## Mrpl4 – Large ribosomal subunit protein uL4m in Mesocricetus auratus

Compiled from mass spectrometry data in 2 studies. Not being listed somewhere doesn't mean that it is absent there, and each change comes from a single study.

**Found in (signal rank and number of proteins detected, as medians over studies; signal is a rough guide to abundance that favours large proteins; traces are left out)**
• BHK-21 cells	rank 2400 of 7000 (1 study)
• inferior colliculus	rank 2600 of 5000 (1 study)

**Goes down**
• 4 °C cold exposure vs 37 °C, in hamster BHK-21 fibroblast cells: 1.3-fold (n=4)